Polar metabolites in peripheral blood serum of healthy chow-fed cynomolgus macaques (negative-ion targeted LC-MS/MS)

Peripheral blood serum was collected from aged male cynomolgus macaques kept on chow and free of diabetes. Metabolites were extracted with methanol and measured by targeted multiple-reaction-monitoring LC-MS/MS in negative ion mode.

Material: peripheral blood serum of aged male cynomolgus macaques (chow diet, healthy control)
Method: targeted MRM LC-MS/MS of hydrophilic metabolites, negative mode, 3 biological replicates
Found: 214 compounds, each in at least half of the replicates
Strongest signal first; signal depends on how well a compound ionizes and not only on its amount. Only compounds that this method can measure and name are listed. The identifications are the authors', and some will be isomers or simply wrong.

1. Phenylacetylglutamine
2. LPE P-18:2
3. LPE 16:0 or LPE P-16:0
4. LPE 18:0 or LPE P-18:0
5. Inosine or Hypoxanthine arabinoside
6. LPE 18:1
7. LPE P-20:4
8. Glycochenodeoxycholic acid
9. Azelaic acid
10. Taurine
11. LPE P-20:3
12. LPE P-22:6
13. Hippuric acid
14. Malonic acid
15. Linoleic acid
16. 3-Hydroxybutyric acid
17. Palmitic acid
18. Methylmalonic acid
19. Undecanedioic acid
20. Arginine
21. N-Acetylornithine
22. Guanosine
23. 5,6-Dimethylbenzimidazole
24. Citrulline
25. LPE P-20:5
26. Erythronolactone
27. LPE P-22:5
28. Xanthine
29. Glutamine
30. Hypoxanthine
31. 2-Hydroxybutyric acid
32. Indoleacetaldehyde
33. 3-Hydroxyisovaleric acid
34. Phosphoenolpyruvic acid
35. Lauric acid
36. Palmitoleic acid
37. Arachidic acid
38. TXB2
39. Indolepropionic acid
40. LPE P-22:4
41. 2-Hydroxypalmitic acid
42. LPE P-16:1
43. 12-HETE
44. Hydrocinnamic acid
45. Pantothenic acid
46. Caffeic acid
47. LPE P-20:2
48. LPE P-18:3
49. Pseudouridine
50. N-Acetyl-beta-alanine
51. N-Oleoyl serine
52. Creatine
53. LPA 16:0
54. Glucose
55. Threonine or Homoserine
56. 2-Formamidobenzoic acid
57. Pimelic acid
58. Lactic acid
59. 3-(3-Hydroxyphenyl)-3-hydroxypropanoic acid
60. Lactulose or Maltose or Lactose
61. LPA 18:0
62. Hexadecanedioic acid
63. N-Formylkynurenine
64. Allantoin
65. Kynurenine
66. 4-Hydroxybenzaldehyde
67. Indoleacrylic acid
68. Suberic acid
69. Methyl glutaric acid
70. Adipic acid
71. Propionylglycine
72. 13-HODE
73. 5-Hydroxyhexanoic acid
74. EPA
75. N-Acetylleucine
76. N-Lactoyl-phenylalanine
77. Ricinoleic acid
78. Serine
79. 4-Hydroxybenzoic acid
80. 5-Methoxytryptophol
81. Prostaglandin E2
82. gamma-Glutamylleucine
83. Tyrosol
84. Methylsuccinic acid or Ethylmalonic acid or Glutaric acid
85. Deoxyribose 1-phosphate
86. Asparagine
87. Tetradecanedioic acid
88. Tryptamine
89. S-Sulfocysteine
90. Catechol
91. N-Amidinoaspartic acid
92. 8,15-DiHETE
93. Dioxindole
94. Terephthalic acid
95. 9,10-DiHOME or 12,13-DiHOME
96. Ellagic acid
97. 4-Hydroxybenzyl alcohol
98. Cysteine
99. Glycerol 3-phosphate
100. Dihomo-gamma-linolenic acid
101. Isoleucine
102. 2,4-Hexadienoic acid
103. 9-HpODE
104. 3-Methylcrotonylglycine
105. Imidazoleacetic acid
106. Fucose or Rhamnose
107. LPE 14:0
108. Mandelic acid
109. 16-Hydroxyhexadecanoic acid
110. 1-Naphthaleneacetic acid
111. N-Acetylglycine
112. N-Acetylasparagine
113. 3,4-Dihydroxyphenylglycol
114. 4-Hydroxyhippuric acid
115. 4-Pyridoxic acid
116. Benzylsuccinic acid
117. 9,10-EpOME or 12,13-EpOME
118. Glucuronic acid
119. N-Acetylthreonine
120. Kynurenic acid
121. Taurodeoxycholic acid
122. cis-9,10-Epoxystearic acid
123. Fumaric acid
124. 4-Hydroxy-2-oxoglutaric acid
125. Levoglucosan
126. Phenyllactic acid
127. 2-Hydroxy-3,5-dinitrobenzoic acid
128. 6beta-Hydroxytestosterone
129. 2,4-Dihydroxybenzoic acid or 2,5-Dihydroxybenzoic acid
130. Riboflavin
131. myo-Inositol or Mannose
132. Salicyluric acid
133. Eicosatrienoic acid
134. Cystine
135. 4-Methylcatechol
136. Octadecanamide
137. 11,12-EET
138. Xanthosine
139. Taurocholic acid
140. 2',4'-Dihydroxyacetophenone or Methylparaben
141. Propylparaben
142. Glycyl-phenylacrylic acid
143. LPG 18:1
144. 2-Hydroxyisocaproic acid
145. 2-Methylguanosine
146. Pyrrole-2-carboxylic acid
147. Asp-Phe
148. Alpha-Muricholic acid
149. 2-Oxoglutaric acid
150. Ureidoisobutyric acid
151. Galactitol
152. FA 20:2
153. 3-Ureidopropionic acid
154. 2-Methoxybenzoic acid
155. FA 22:6 or DHA
156. O-Acetylserine
157. FA 18:2
158. Dihydroorotic acid
159. Uric acid
160. 5-Methyluridine
161. Pyroglutamic acid
162. Indole-3-carbinol
163. N2,N2-Dimethylguanosine
164. N-Acetylvaline
165. Isovalerylglycine
166. Glyceraldehyde 3-phosphate
167. Cortisol 21-acetate
168. PGF2alpha
169. Sorbitol
170. 13-OxoODE
171. Homovanillic acid
172. Thyroxine
173. Sedoheptulose 7-phosphate
174. S-Adenosylhomocysteine
175. Argininosuccinic acid
176. UMP
177. 3-Hydroxypalmitic acid
178. Methanesulfonic acid
179. Estrone sulfate
180. cAMP
181. Guanine
182. Citramalic acid
183. Hexanoylglycine
184. Hydantoin-5-propionic acid
185. Cinnamic acid
186. N-Acetylmethionine
187. Alpha-Linolenic acid or Gamma-Linolenic acid
188. 18-HEPE or 15-HEPE or 12-HEPE
189. N-Acetylglucosamine 1-phosphate
190. Oxaloacetic acid
191. Guanidinoethyl sulfonate
192. Phosphoserine
193. Phenylacetylglycine or N-(2-Methylbenzoyl)glycine
194. 3-Hydroxyanthranilic acid
195. 6-Keto-prostaglandin E1
196. 18-HETE or 17-HETE
197. Hypotaurine
198. 9-OxoODE
199. 13-HOTrE
200. Malic acid
201. 4-Hydroxyglutamic acid
202. UTP
203. N-Linoleoyl glycine
204. Arabitol
205. Capric acid
206. 3-Hydroxypropionic acid
207. TXB3
208. 23-Deoxydeoxycholic acid
209. 14-HDHA
210. D-Alanyl-D-alanine
211. 5-HEPE
212. Elaidic acid
213. 5-HETE or 9-HETE
214. Eicosadienoic acid

Phenylacetylglutamine, a product of gut-microbial phenylalanine metabolism conjugated in the liver, ranks first, followed by lysophosphatidylethanolamines. Hippuric acid, another microbe-derived conjugate, and the ketone body 3-hydroxybutyric acid are also prominent.